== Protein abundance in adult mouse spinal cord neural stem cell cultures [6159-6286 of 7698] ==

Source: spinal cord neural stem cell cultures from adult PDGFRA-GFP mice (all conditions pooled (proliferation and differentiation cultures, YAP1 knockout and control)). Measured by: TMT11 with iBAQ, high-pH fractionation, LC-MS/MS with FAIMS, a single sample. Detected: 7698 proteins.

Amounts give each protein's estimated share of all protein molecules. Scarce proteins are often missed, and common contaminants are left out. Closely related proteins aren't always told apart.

{"Rank": 6159, "Gene name": "Znf703/Znf503", "Protein name": "Zinc finger protein 703", "Share (ppm)": 1.4}
{"Rank": 6160, "Gene name": "Ercc5", "Protein name": "DNA excision repair protein ERCC-5", "Share (ppm)": 1.4}
{"Rank": 6161, "Gene name": "Nat9", "Protein name": "Alpha/beta-tubulin-N-acetyltransferase 9", "Share (ppm)": 1.4}
{"Rank": 6162, "Gene name": "Hps5", "Protein name": "BLOC-2 complex member HPS5", "Share (ppm)": 1.4}
{"Rank": 6163, "Gene name": "Ttk", "Protein name": "Dual specificity protein kinase TTK", "Share (ppm)": 1.4}
{"Rank": 6164, "Gene name": "Prkd2", "Protein name": "Serine/threonine-protein kinase D2", "Share (ppm)": 1.4}
{"Rank": 6165, "Gene name": "Ercc6", "Protein name": "DNA excision repair protein ERCC-6", "Share (ppm)": 1.4}
{"Rank": 6166, "Gene name": "Spata2", "Protein name": "Spermatogenesis-associated protein 2", "Share (ppm)": 1.4}
{"Rank": 6167, "Gene name": "Gan", "Protein name": "Gigaxonin", "Share (ppm)": 1.4}
{"Rank": 6168, "Gene name": "Vav2", "Protein name": "Guanine nucleotide exchange factor VAV2", "Share (ppm)": 1.4}
{"Rank": 6169, "Gene name": "Slc39a12", "Protein name": "Zinc transporter ZIP12", "Share (ppm)": 1.4}
{"Rank": 6170, "Gene name": "Pick1", "Protein name": "PRKCA-binding protein", "Share (ppm)": 1.4}
{"Rank": 6171, "Gene name": "Timm17a", "Protein name": "Mitochondrial import inner membrane translocase subunit Tim17-A", "Share (ppm)": 1.4}
{"Rank": 6172, "Gene name": "Sdc2", "Protein name": "Syndecan-2", "Share (ppm)": 1.4}
{"Rank": 6173, "Gene name": "Twsg1", "Protein name": "Twisted gastrulation protein homolog 1", "Share (ppm)": 1.4}
{"Rank": 6174, "Gene name": "Gemin4", "Protein name": "Gem (Nuclear organelle) associated protein 4", "Share (ppm)": 1.4}
{"Rank": 6175, "Gene name": "Zfp37", "Protein name": "Zinc finger protein 37", "Share (ppm)": 1.4}
{"Rank": 6176, "Gene name": "Hdac8", "Protein name": "Histone deacetylase 8", "Share (ppm)": 1.4}
{"Rank": 6177, "Gene name": "Ska2", "Protein name": "SKA complex subunit 2", "Share (ppm)": 1.4}
{"Rank": 6178, "Gene name": "Tha1", "Protein name": "L-threonine aldolase", "Share (ppm)": 1.4}
{"Rank": 6179, "Gene name": "Sgo2b", "Protein name": "Shugoshin 2B", "Share (ppm)": 1.4}
{"Rank": 6180, "Gene name": "Cnnm2", "Protein name": "Metal transporter CNNM2", "Share (ppm)": 1.4}
{"Rank": 6181, "Gene name": "Scly", "Protein name": "Selenocysteine lyase", "Share (ppm)": 1.4}
{"Rank": 6182, "Gene name": "Gpr180", "Protein name": "Integral membrane protein GPR180", "Share (ppm)": 1.4}
{"Rank": 6183, "Gene name": "Znf318", "Protein name": "Zinc finger protein 318", "Share (ppm)": 1.4}
{"Rank": 6184, "Gene name": "Znhit2", "Protein name": "Zinc finger HIT domain-containing protein 2", "Share (ppm)": 1.4}
{"Rank": 6185, "Gene name": "Slitrk2", "Protein name": "SLIT and NTRK-like protein 2", "Share (ppm)": 1.4}
{"Rank": 6186, "Gene name": "Zfp36l2", "Protein name": "mRNA decay activator protein ZFP36L2", "Share (ppm)": 1.4}
{"Rank": 6187, "Gene name": "Zfp111", "Protein name": "Zinc finger protein 111", "Share (ppm)": 1.4}
{"Rank": 6188, "Gene name": "Ferry3", "Protein name": "FERRY endosomal RAB5 effector complex subunit 3", "Share (ppm)": 1.4}
{"Rank": 6189, "Gene name": "Fam171a2", "Protein name": "Protein FAM171A2", "Share (ppm)": 1.4}
{"Rank": 6190, "Gene name": "Pla2g6", "Protein name": "85/88 kDa calcium-independent phospholipase A2", "Share (ppm)": 1.4}
{"Rank": 6191, "Gene name": "Bclaf3", "Protein name": "BCLAF1 and THRAP3 family member 3", "Share (ppm)": 1.4}
{"Rank": 6192, "Gene name": "Nbr1", "Protein name": "Next to BRCA1 gene 1 protein", "Share (ppm)": 1.4}
{"Rank": 6193, "Gene name": "Prkx", "Protein name": "cAMP-dependent protein kinase catalytic subunit PRKX", "Share (ppm)": 1.4}
{"Rank": 6194, "Gene name": "Plk2", "Protein name": "Serine/threonine-protein kinase PLK2", "Share (ppm)": 1.4}
{"Rank": 6195, "Gene name": "Clip3", "Protein name": "CAP-Gly domain-containing linker protein 3", "Share (ppm)": 1.4}
{"Rank": 6196, "Gene name": "Uvrag", "Protein name": "UV radiation resistance-associated protein", "Share (ppm)": 1.4}
{"Rank": 6197, "Gene name": "Sap30bp", "Protein name": "SAP30-binding protein", "Share (ppm)": 1.4}
{"Rank": 6198, "Gene name": "Slc26a6", "Protein name": "Solute carrier family 26 member 6", "Share (ppm)": 1.4}
{"Rank": 6199, "Gene name": "Afg2b", "Protein name": "ATPase family gene 2 protein homolog B", "Share (ppm)": 1.4}
{"Rank": 6200, "Gene name": "Abraxas2", "Protein name": "BRISC complex subunit Abraxas 2", "Share (ppm)": 1.4}
{"Rank": 6201, "Gene name": "Tpk1", "Protein name": "Thiamine pyrophosphokinase 1", "Share (ppm)": 1.4}
{"Rank": 6202, "Gene name": "Pkd2", "Protein name": "Polycystin-2", "Share (ppm)": 1.4}
{"Rank": 6203, "Gene name": "Alkbh1", "Protein name": "Nucleic acid dioxygenase ALKBH1", "Share (ppm)": 1.4}
{"Rank": 6204, "Gene name": "P3h3", "Protein name": "Prolyl 3-hydroxylase 3", "Share (ppm)": 1.3}
{"Rank": 6205, "Gene name": "Actr3b", "Protein name": "Actin-related protein 3B", "Share (ppm)": 1.3}
{"Rank": 6206, "Gene name": "Stk25", "Protein name": "Serine/threonine-protein kinase 25", "Share (ppm)": 1.3}
{"Rank": 6207, "Gene name": "Mrc2", "Protein name": "C-type mannose receptor 2", "Share (ppm)": 1.3}
{"Rank": 6208, "Gene name": "Fsd1l", "Protein name": "FSD1-like protein", "Share (ppm)": 1.3}
{"Rank": 6209, "Gene name": "Tatdn3", "Protein name": "Putative deoxyribonuclease TATDN3", "Share (ppm)": 1.3}
{"Rank": 6210, "Gene name": "Miga2", "Protein name": "Mitoguardin 2", "Share (ppm)": 1.3}
{"Rank": 6211, "Gene name": "Atp2b4", "Protein name": "Plasma membrane calcium-transporting ATPase 4", "Share (ppm)": 1.3}
{"Rank": 6212, "Gene name": "Kif18b", "Protein name": "Kinesin-like protein KIF18B", "Share (ppm)": 1.3}
{"Rank": 6213, "Gene name": "Hectd4", "Protein name": "HECT domain E3 ubiquitin protein ligase 4", "Share (ppm)": 1.3}
{"Rank": 6214, "Gene name": "Kcnd2", "Protein name": "A-type voltage-gated potassium channel KCND2", "Share (ppm)": 1.3}
{"Rank": 6215, "Gene name": "C2cd2l", "Protein name": "Phospholipid transfer protein C2CD2L", "Share (ppm)": 1.3}
{"Rank": 6216, "Gene name": "Rere", "Protein name": "Arginine-glutamic acid dipeptide repeats protein", "Share (ppm)": 1.3}
{"Rank": 6217, "Gene name": "Ubxn2a", "Protein name": "UBX domain-containing protein 2A", "Share (ppm)": 1.3}
{"Rank": 6218, "Gene name": "Brd2", "Protein name": "Bromodomain-containing protein 2", "Share (ppm)": 1.3}
{"Rank": 6219, "Gene name": "Esyt1", "Protein name": "Extended synaptotagmin-1", "Share (ppm)": 1.3}
{"Rank": 6220, "Gene name": "Tmed5", "Protein name": "Transmembrane emp24 domain-containing protein 5", "Share (ppm)": 1.3}
{"Rank": 6221, "Gene name": "Cacnb2", "Protein name": "Voltage-dependent L-type calcium channel subunit beta-2", "Share (ppm)": 1.3}
{"Rank": 6222, "Gene name": "Stx18", "Protein name": "Syntaxin-18", "Share (ppm)": 1.3}
{"Rank": 6223, "Gene name": "Psmb10", "Protein name": "Proteasome subunit beta type-10", "Share (ppm)": 1.3}
{"Rank": 6224, "Gene name": "Trim46", "Protein name": "Tripartite motif-containing protein 46", "Share (ppm)": 1.3}
{"Rank": 6225, "Gene name": "Ptp4a3", "Protein name": "Protein tyrosine phosphatase type IVA 3", "Share (ppm)": 1.3}
{"Rank": 6226, "Gene name": "Q9D2X8", "Protein name": "Uncharacterized protein C8orf76 homolog", "Share (ppm)": 1.3}
{"Rank": 6227, "Gene name": "Pdf", "Protein name": "Peptide deformylase, mitochondrial", "Share (ppm)": 1.3}
{"Rank": 6228, "Gene name": "Pard6g", "Protein name": "Partitioning defective 6 homolog gamma", "Share (ppm)": 1.3}
{"Rank": 6229, "Gene name": "Tab2", "Protein name": "TGF-beta-activated kinase 1 and MAP3K7-binding protein 2", "Share (ppm)": 1.3}
{"Rank": 6230, "Gene name": "Extl3", "Protein name": "Exostosin-like 3", "Share (ppm)": 1.3}
{"Rank": 6231, "Gene name": "Tor3a", "Protein name": "Torsin-3A", "Share (ppm)": 1.3}
{"Rank": 6232, "Gene name": "Itpr1", "Protein name": "Inositol 1,4,5-trisphosphate-gated calcium channel ITPR1", "Share (ppm)": 1.3}
{"Rank": 6233, "Gene name": "Hpf1", "Protein name": "Histone PARylation factor 1", "Share (ppm)": 1.3}
{"Rank": 6234, "Gene name": "Creb5", "Protein name": "Cyclic AMP-responsive element-binding protein 5", "Share (ppm)": 1.3}
{"Rank": 6235, "Gene name": "Homez", "Protein name": "Homeobox and leucine zipper protein Homez", "Share (ppm)": 1.3}
{"Rank": 6236, "Gene name": "Rmc1", "Protein name": "Regulator of MON1-CCZ1 complex", "Share (ppm)": 1.3}
{"Rank": 6237, "Gene name": "Map3k4", "Protein name": "Mitogen-activated protein kinase kinase kinase 4", "Share (ppm)": 1.3}
{"Rank": 6238, "Gene name": "Pwp2", "Protein name": "Periodic tryptophan protein 2 homolog", "Share (ppm)": 1.3}
{"Rank": 6239, "Gene name": "Enpp1", "Protein name": "Ectonucleotide pyrophosphatase/phosphodiesterase family member 1", "Share (ppm)": 1.3}
{"Rank": 6240, "Gene name": "Haus7", "Protein name": "HAUS augmin-like complex subunit 7", "Share (ppm)": 1.3}
{"Rank": 6241, "Gene name": "Dcun1d3", "Protein name": "DCN1-like protein 3", "Share (ppm)": 1.3}
{"Rank": 6242, "Gene name": "Gfm2", "Protein name": "Ribosome-releasing factor 2, mitochondrial", "Share (ppm)": 1.3}
{"Rank": 6243, "Gene name": "Itgb1bp1", "Protein name": "Integrin beta-1-binding protein 1", "Share (ppm)": 1.3}
{"Rank": 6244, "Gene name": "Arhgap42", "Protein name": "Rho GTPase-activating protein 42", "Share (ppm)": 1.3}
{"Rank": 6245, "Gene name": "Prmt2", "Protein name": "Protein arginine N-methyltransferase 2", "Share (ppm)": 1.3}
{"Rank": 6246, "Gene name": "Rrn3", "Protein name": "RNA polymerase I-specific transcription initiation factor RRN3", "Share (ppm)": 1.3}
{"Rank": 6247, "Gene name": "Stambpl1", "Protein name": "AMSH-like protease", "Share (ppm)": 1.3}
{"Rank": 6248, "Gene name": "Naaa", "Protein name": "N-acylethanolamine-hydrolyzing acid amidase", "Share (ppm)": 1.3}
{"Rank": 6249, "Gene name": "Ecrg4", "Protein name": "Augurin", "Share (ppm)": 1.3}
{"Rank": 6250, "Gene name": "Fig4", "Protein name": "Polyphosphoinositide phosphatase", "Share (ppm)": 1.3}
{"Rank": 6251, "Gene name": "Tmem201", "Protein name": "Transmembrane protein 201", "Share (ppm)": 1.3}
{"Rank": 6252, "Gene name": "Itm2a", "Protein name": "Integral membrane protein 2A", "Share (ppm)": 1.3}
{"Rank": 6253, "Gene name": "Spred2", "Protein name": "Sprouty-related, EVH1 domain-containing protein 2", "Share (ppm)": 1.3}
{"Rank": 6254, "Gene name": "Igfbp4", "Protein name": "Insulin-like growth factor-binding protein 4", "Share (ppm)": 1.3}
{"Rank": 6255, "Gene name": "Mex3d", "Protein name": "RNA-binding protein MEX3D", "Share (ppm)": 1.3}
{"Rank": 6256, "Gene name": "Kat2a", "Protein name": "Histone acetyltransferase KAT2A", "Share (ppm)": 1.3}
{"Rank": 6257, "Gene name": "Lpar6", "Protein name": "Lysophosphatidic acid receptor 6", "Share (ppm)": 1.3}
{"Rank": 6258, "Gene name": "B4galt4", "Protein name": "Beta-1,4-galactosyltransferase 4", "Share (ppm)": 1.3}
{"Rank": 6259, "Gene name": "Eepd1", "Protein name": "Endonuclease/exonuclease/phosphatase family domain-containing protein 1", "Share (ppm)": 1.3}
{"Rank": 6260, "Gene name": "Atf6", "Protein name": "Cyclic AMP-dependent transcription factor ATF-6 alpha", "Share (ppm)": 1.3}
{"Rank": 6261, "Gene name": "Crtc2", "Protein name": "CREB-regulated transcription coactivator 2", "Share (ppm)": 1.3}
{"Rank": 6262, "Gene name": "Nars2", "Protein name": "Asparaginyl-tRNA synthetase", "Share (ppm)": 1.3}
{"Rank": 6263, "Gene name": "Ablim2", "Protein name": "Actin-binding LIM protein 2", "Share (ppm)": 1.3}
{"Rank": 6264, "Gene name": "Isoc2a", "Protein name": "Isochorismatase domain-containing protein 2A", "Share (ppm)": 1.3}
{"Rank": 6265, "Gene name": "Apex2", "Protein name": "DNA-(apurinic or apyrimidinic site) endonuclease 2", "Share (ppm)": 1.3}
{"Rank": 6266, "Gene name": "Pcdhb11", "Protein name": "Protocadherin beta 11", "Share (ppm)": 1.3}
{"Rank": 6267, "Gene name": "Rmnd1", "Protein name": "Required for meiotic nuclear division protein 1 homolog", "Share (ppm)": 1.3}
{"Rank": 6268, "Gene name": "Col4a1", "Protein name": "Collagen alpha-1(IV) chain", "Share (ppm)": 1.3}
{"Rank": 6269, "Gene name": "Tril", "Protein name": "TLR4 interactor with leucine rich repeats", "Share (ppm)": 1.3}
{"Rank": 6270, "Gene name": "Lin54", "Protein name": "Protein lin-54 homolog", "Share (ppm)": 1.3}
{"Rank": 6271, "Gene name": "Adam22", "Protein name": "Disintegrin and metalloproteinase domain-containing protein 22", "Share (ppm)": 1.3}
{"Rank": 6272, "Gene name": "Ccnl1", "Protein name": "Cyclin-L1", "Share (ppm)": 1.3}
{"Rank": 6273, "Gene name": "Map3k1", "Protein name": "Mitogen-activated protein kinase kinase kinase 1", "Share (ppm)": 1.3}
{"Rank": 6274, "Gene name": "Polr1b", "Protein name": "DNA-directed RNA polymerase I subunit RPA2", "Share (ppm)": 1.3}
{"Rank": 6275, "Gene name": "Ppp2r5b", "Protein name": "Serine/threonine-protein phosphatase 2A 56 kDa regulatory subunit beta isoform", "Share (ppm)": 1.3}
{"Rank": 6276, "Gene name": "Gna14", "Protein name": "Guanine nucleotide-binding protein subunit alpha-14", "Share (ppm)": 1.3}
{"Rank": 6277, "Gene name": "H2ac21", "Protein name": "Histone H2A type 2-B", "Share (ppm)": 1.3}
{"Rank": 6278, "Gene name": "Fgfrl1", "Protein name": "Fibroblast growth factor receptor-like 1", "Share (ppm)": 1.3}
{"Rank": 6279, "Gene name": "Mcm8", "Protein name": "DNA helicase MCM8", "Share (ppm)": 1.3}
{"Rank": 6280, "Gene name": "Kiaa0513", "Protein name": "Uncharacterized protein KIAA0513", "Share (ppm)": 1.3}
{"Rank": 6281, "Gene name": "Ccdc141", "Protein name": "Coiled-coil domain-containing protein 141", "Share (ppm)": 1.3}
{"Rank": 6282, "Gene name": "Tyro3", "Protein name": "Tyrosine-protein kinase receptor TYRO3", "Share (ppm)": 1.3}
{"Rank": 6283, "Gene name": "Rabepk", "Protein name": "Rab9 effector protein with kelch motifs", "Share (ppm)": 1.3}
{"Rank": 6284, "Gene name": "Med26", "Protein name": "Mediator of RNA polymerase II transcription subunit 26", "Share (ppm)": 1.3}
{"Rank": 6285, "Gene name": "Prxl2b", "Protein name": "Prostamide/prostaglandin F synthase", "Share (ppm)": 1.3}
{"Rank": 6286, "Gene name": "Armh4", "Protein name": "Armadillo-like helical domain-containing protein 4", "Share (ppm)": 1.3}